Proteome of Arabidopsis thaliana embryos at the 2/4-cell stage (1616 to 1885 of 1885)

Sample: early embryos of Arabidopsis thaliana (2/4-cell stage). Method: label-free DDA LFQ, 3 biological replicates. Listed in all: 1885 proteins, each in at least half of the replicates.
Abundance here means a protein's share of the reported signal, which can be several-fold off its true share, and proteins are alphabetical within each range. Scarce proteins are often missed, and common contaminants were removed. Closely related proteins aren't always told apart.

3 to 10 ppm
Acylamino-acid-releasing enzyme (AARE)
(thale cress) hypothetical protein (At1g16520)
Zinc finger CCCH domain-containing protein 6 (At1g19860)
AT1G29050.1
AT1G64960.1
AT2G36360 protein (At2g36360)
RNA-binding (RRM/RBD/RNP motifs) family protein (At2g44710)
AT3G01740.1
At1g01640 (At3g01790)
glucan endo-1,3-beta-D-glucosidase (At3g07320)
AT3G07480.1
Uncharacterized protein (At3g50370)
Adenylyl cyclase (At4g15640)
Dem-like protein (At4g33400)
RNA-binding (RRM/RBD/RNP motifs) family protein (At4g35785)
DUF4057 domain-containing protein (At4g39860)
AT5G17710.1
AT5G42710.2
AT5G50580.1
Tic22-like family protein (At5g62650)
AT5G63620.1
Cullin-associated NEDD8-dissociated protein 1 (CAND1)
Peptidyl-prolyl cis-trans isomerase CYP21-3, mitochondrial (CYP21-3)
Protease Do-like 7 (DEGP7)
Glutathione S-transferase DHAR1, mitochondrial (DHAR1)
Pyruvate dehydrogenase E1 component subunit alpha-1, mitochondrial (E1 ALPHA)
Chromatin assembly factor 1 subunit FAS1 (FAS1)
Receptor-like protein kinase FERONIA (FER)
Glucose-6-phosphate 1-dehydrogenase 5, cytoplasmic (G6PD5)
Aminomethyltransferase, mitochondrial (GDCST)
Heat shock 70 kDa protein 15 (HSP70-15)
Pyruvate dehydrogenase E1 component subunit alpha-2, mitochondrial (IAR4)
Protein OSB4, chloroplastic (OSB4)
Prolyl 4-hydroxylase 5 (P4H5)
Probable serine/threonine-protein kinase PBL5 (PBL5)
Protein disulfide-isomerase 5-2 (PDIL5-2)
DNA polymerase delta catalytic subunit (POLD1)
Phosphoribosylaminoimidazole-succinocarboxamide synthase, chloroplastic (PUR7)
Protein RETICULATA, chloroplastic (RE)
UDP-arabinopyranose mutase 1 (RGP1)
Small ribosomal subunit protein eS7y (RPS7B)
Reticulon-like protein B4 (RTNLB4)
Serine hydroxymethyltransferase 1, mitochondrial (SHM1)
Serine hydroxymethyltransferase 2, mitochondrial (SHM2)
Serine/arginine-rich splicing factor SR34A (SR34A)
Small ubiquitin-related modifier 1 (SUMO1)
Transketolase-2, chloroplastic (TKL-2)
Tobamovirus multiplication protein 2A (TOM2A)
E3 ubiquitin-protein ligase UPL2 (UPL2)
Xylulose kinase 2 (XK2)

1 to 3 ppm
ABC transporter B family member 4 (ABCB4)
Arogenate dehydratase/prephenate dehydratase 2, chloroplastic (ADT2)
AT-hook motif nuclear-localized protein 14 (AHL14)
DNA N(6)-methyladenine demethylase ALKBH1C (ALKBH1C)
AMP deaminase (AMPD)
Annexin D6 (ANN6)
Amidophosphoribosyltransferase 1, chloroplastic (ASE1)
Histone H1.1 (At1g06760)
Zinc finger CCCH domain-containing protein 4 (At1g07360)
Uncharacterized protein At1g09290 (At1g09290)
RNA cytidine acetyltransferase 1 (At1g10490)
AT1G15820.1
Calcium-binding EF hand family protein (At1g21630)
Peptidyl-prolyl cis-trans isomerase (At1g26550)
Dihydrolipoyllysine-residue acetyltransferase component 3 of pyruvate dehydrogenase complex, mitochondrial (At1g54220)
WAS/WASL-interacting family protein (At1g55160)
Putative U3 small nucleolar ribonucleoprotein (At1g63780)
(thale cress) hypothetical protein (At1g73940)
Sec14p-like phosphatidylinositol transfer family protein (At1g75170)
AT1G80620.1
Large ribosomal subunit protein uL4m (At2g20060)
Clathrin light chain 1 (At2g20760)
(thale cress) hypothetical protein (At3g02820)
At3g05070 (At3g05070)
Signal peptidase complex subunit 3A (At3g05230)
Flocculation protein (DUF1296) (At3g07660)
AT3G09980.1
BING4 C-terminal domain-containing protein (At3g10530)
AT3G12670.1
Small ribosomal subunit protein mS35 mitochondrial conserved domain-containing protein (At3g18240)
(thale cress) hypothetical protein (At3g18580)
At3g26990 (At3g26990)
SIT4 phosphatase-associated family protein (At3g45190)
DNA-directed RNA polymerase III subunit RPC3 (At3g49000)
AT3G49990.1
Cystathionine beta-lyase, chloroplastic (At3g57050)
Putative zinc-finger protein (At3g62240)
AT4G02120.5
NAD(P)-binding Rossmann-fold superfamily protein (At4g09750)
AT4G14420.1
AT4G16450.1
WAT1-related protein At4g19185 (At4g19185)
SPX domain-containing membrane protein At4g22990 (At4g22990)
DDB1- and CUL4-associated factor 13 (At4g28450)
AT4G32605 protein (At4g32605)
Uncharacterized protein (At4g37090)
Coatomer subunit delta (At5g05010)
OCRE domain-containing protein (At5g09390)
(thale cress) hypothetical protein (At5g10830)
NADH dehydrogenase [ubiquinone] iron-sulfur protein 7, mitochondrial (At5g11770)
AT5G14030.5
ATP synthase E chain (At5g15320)
Nodulin-like protein (At5g25940)
Probable mitochondrial saccharopine dehydrogenase-like oxidoreductase At5g39410 (At5g39410)
Isopentenyl-diphosphate delta-isomerase (At5g55610)
AT5G56350.1
PDZ domain-containing protein (At5g57950)
(thale cress) hypothetical protein (At5g61220)
50S ribosomal protein L17 (At5g64650)
AT5G64670.1
2-oxoglutarate dehydrogenase, E1 component (At5g65750)
AT5G66860.1
F-box protein At-B (ATB)
Brefeldin A-inhibited guanine nucleotide-exchange protein 5 (BIG5)
Biotin synthase, mitochondrial (BIO2)
Exportin-2 (CAS)
Endoglucanase 8 (CEL1)
Probable pectin methylesterase CGR2 (CGR2)
Clathrin heavy chain 1 (CHC1)
Polyadenylate-binding protein-interacting protein 10 (CID10)
Probable calcium-binding protein CML13 (CML13)
Protein CROWDED NUCLEI 1 (CRWN1)
COP9 signalosome complex subunit 1 (CSN1)
COP9 signalosome complex subunit 3 (CSN3)
Citrate synthase 4, mitochondrial (CSY4)
Probable carboxylesterase 18 (CXE18)
Derlin-1 (DER1)
Dicarboxylate transporter 1, chloroplastic (DIT1)
DEMETER-like protein 2 (DML2)
Dynamin-2B (DRP2B)
YTH domain-containing protein ECT4 (ECT4)
Protein EARLY FLOWERING 5 (ELF5)
Bystin (ENP1)
DnaJ protein ERDJ3B (ERDJ3B)
Stearoyl-[acyl-carrier-protein] 9-desaturase 7, chloroplastic (FAB2)
Omega-6 fatty acid desaturase, chloroplastic (FAD6)
Oxaloacetate tautomerase FAHD1, mitochondrial (FAHD1)
Bifunctional protein FolD 4, chloroplastic (FOLD4)
ATP-dependent zinc metalloprotease FTSH 4, mitochondrial (FTSH4)
Gamma carbonic anhydrase-like 1, mitochondrial (GAMMACAL1)
Glyceraldehyde-3-phosphate dehydrogenase GAPCP1, chloroplastic (GAPCP1)
Protein GET1 (GET1)
Glutamine synthetase, chloroplastic/mitochondrial (GLN2)
Ferredoxin-dependent glutamate synthase 2, chloroplastic (GLU2)
DNA gyrase subunit B, mitochondrial (GYRBM)
Large ribosomal subunit protein uL14mz (HLP)
3-hydroxy-3-methylglutaryl-coenzyme A reductase 1 (HMG1)
Hydroxyproline O-arabinosyltransferase 1 (HPAT1)
Heat shock 70 kDa protein 17 (HSP70-17)
Heat shock 70 kDa protein 4 (HSP70-4)
Translation initiation factor IF3-1, mitochondrial (IF3-1)
3-isopropylmalate dehydratase large subunit, chloroplastic (IIL1)
Alkaline/neutral invertase E, chloroplastic (INVE)
2-C-methyl-D-erythritol 2,4-cyclodiphosphate synthase, chloroplastic (ISPF)
Kinesin-like protein KIN-13B (KIN13B)
Endoglucanase 21 (KOR3)
Protein HOMOLOG OF MAMMALIAN LYST-INTERACTING PROTEIN 5 (LIP5)
Lipid phosphate phosphatase delta (LPPD)
Protein mago nashi homolog (MAGO)
Protein METHYLENE BLUE SENSITIVITY 2 (MBS2)
DNA replication licensing factor MCM3 (MCM3)
DNA replication licensing factor MCM6 (MCM6)
Peroxisomal fatty acid beta-oxidation multifunctional protein MFP2 (MFP2)
Protein NETWORKED 1A (NET1A)
Nuclear transcription factor Y subunit C-3 (NFYC3)
26S rRNA (cytosine-C(5))-methyltransferase NOP2B (NOP2B)
DNA-directed RNA polymerase V subunit 5C (NRPE5C)
Outer envelope pore protein 16-3, chloroplastic/mitochondrial (OEP163)
Dolichyl-diphosphooligosaccharide--protein glycosyltransferase subunit 1B (OST1B)
Delta-1-pyrroline-5-carboxylate synthase A (P5CSA)
Phenylalanine ammonia-lyase 1 (PAL1)
Probable serine/threonine-protein kinase PBL10 (PBL10)
Pyruvate dehydrogenase E1 component subunit alpha-3, chloroplastic (PDH-E1 ALPHA)
Peroxidase 3 (PER3)
Prefoldin subunit 6 (PFD6)
ATP-dependent 6-phosphofructokinase 7 (PFK7)
Glucose-6-phosphate isomerase 1, chloroplastic (PGI1)
Prohibitin-6, mitochondrial (PHB6)
Aquaporin PIP1-2 (PIP1-2)
Protein phosphatase 2C 29 (PLL1)
Soluble inorganic pyrophosphatase 6, chloroplastic (PPA6)
Phosphoenolpyruvate carboxylase 1 (PPC1)
Profilin-2 (PRF2)
Protein arginine N-methyltransferase 1.1 (PRMT11)
Cytochrome b559 subunit alpha (psbE)
Probable glucan 1,3-alpha-glucosidase (PSL5)
Plant UBX domain-containing protein 5 (PUX5)
Insulin-degrading enzyme-like 1, peroxisomal (PXM16)
DEAD-box ATP-dependent RNA helicase 14 (RH14)
DEAD-box ATP-dependent RNA helicase 8 (RH8)
Trifunctional UDP-glucose 4,6-dehydratase/UDP-4-keto-6-deoxy-D-glucose 3,5-epimerase/UDP-4-keto-L-rhamnose-reductase RHM2 (RHM2)
Probable inactive receptor kinase At1g48480 (RKL1)
Probable inactive receptor kinase RLK902 (RLK902)
Replication protein A 70 kDa DNA-binding subunit A (RPA1A)
Large ribosomal subunit protein uL16y (RPL10B)
Large ribosomal subunit protein uL11c (RPL11)
Large ribosomal subunit protein uL6c (RPL6)
26S proteasome non-ATPase regulatory subunit 3 homolog B (RPN3B)
Small ribosomal subunit protein uS12cz/uS12cy (rps12-A)
Small ribosomal subunit protein uS7cz/uS7cy (rps7-A)
Small ribosomal subunit protein uS8c (rps8)
Small ribosomal subunit protein uS9m (RPS9M)
Serine/arginine-rich splicing factor RS31A (RS31A)
Serine/arginine-rich splicing factor RS40 (RS40)
Reticulon-like protein B3 (RTNLB3)
Selenium-binding protein 1 (SBP1)
Subtilisin-like protease SBT1.4 (SBT1.4)
Subtilisin-like protease SBT4.7 (SBT4.7)
Serine carboxypeptidase-like 25 (SCPL25)
Succinate dehydrogenase subunit 5, mitochondrial (SDH5)
Protein translocase subunit SECA1, chloroplastic (SECA1)
Monocopper oxidase-like protein SKU5 (SKU5)
Structural maintenance of chromosomes protein 2-1 (SMC2-1)
Transcription factor STKL1 (STKL1)
Sugar transport protein 1 (STP1)
Protein trichome birefringence-like 40 (TBL40)
Translationally-controlled tumor protein 1 (TCTP1)
Tetraspanin-8 (TET8)
General transcription and DNA repair factor IIH subunit TFB1-1 (TFB1-1)
Phosphomethylpyrimidine synthase, chloroplastic (THIC)
Eukaryotic initiation factor 4A-3 (TIF4A-3)
Receptor-like kinase TMK3 (TMK3)
Threonine synthase 2, chloroplastic (TS2)
U2 small nuclear ribonucleoprotein B'' (U2B'')
Ubiquitin-conjugating enzyme E2 36 (UBC36)
Cytochrome b-c1 complex subunit 8-2, mitochondrial (UCRQ-2)
E3 ubiquitin-protein ligase UPL3 (UPL3)
UDP-glucuronic acid decarboxylase 3 (UXS3)
Enhancer of mRNA-decapping protein 4 (VCS)
V-type proton ATPase subunit a3 (VHA-a3)
Serine/threonine-protein kinase VIK (VIK)
WD repeat-containing protein VIP3 (VIP3)
Membrane-associated protein VIPP1, chloroplastic (VIPP1)
WRKY transcription factor 1 (WRKY1)
Protein EXPORTIN 1A (XPO1)

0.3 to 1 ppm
AT1G15420.2
Probable protein phosphatase 2C 9 (At1g22280)
At1g42440/F7F22_7 (At1g42440)
CCHC-type domain-containing protein (At1g75560)
(thale cress) hypothetical protein (At1g76870)
RRM domain-containing protein (At2g46780)
tRNA (guanine(26)-N(2))-dimethyltransferase 2 (At3g02320)
AT3g27570/MMJ24_12 (At3g27570)
AT3G52660.1
AT3G57000.1
Bet v I/Major latex protein domain-containing protein (At4g23680)
(thale cress) hypothetical protein (At5g12120)
30S ribosomal protein (At5g24490)
2-Cys peroxiredoxin BAS1, chloroplastic (BAS1)
Cyclin-dependent kinase A-1 (CDKA-1)
Eukaryotic peptide chain release factor subunit 1-1 (ERF1-1)
Protein EXORDIUM-like 3 (EXL3)
ATPase family AAA domain-containing protein FIGL1 (FIGL1)
Peptidyl-prolyl cis-trans isomerase FKBP65 (FKBP65)
Probable phospholipid hydroperoxide glutathione peroxidase 6, mitochondrial (GPX6)
Protein HIGH CHLOROPHYLL FLUORESCENCE PHENOTYPE 173, chloroplastic (HCF173)
Mitochondrial ATP-independent inner membrane protease subunit 2 (IMP1B)
Jacalin-related lectin 16 (JAL16)
Putative lysine-specific demethylase JMJ16 (JMJ16)
Non-specific lipid transfer protein GPI-anchored 31 (LTPG31)
DNA polymerase II subunit B4 (NF-YB11)
Nuclear-pore anchor (NUA)
AP2-like ethylene-responsive transcription factor PLT2 (PLT2)
PRA1 family protein B4 (PRA1B4)
RGG repeats nuclear RNA binding protein A (RGGA)
26S proteasome non-ATPase regulatory subunit 1 homolog B (RPN2B)
Small ribosomal subunit protein uS17c (RPS17)
Succinate dehydrogenase subunit 6, mitochondrial (SDH6)
Protein TPLATE (TPLATE)

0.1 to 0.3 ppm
UMP-CMP kinase 3 (UMK3)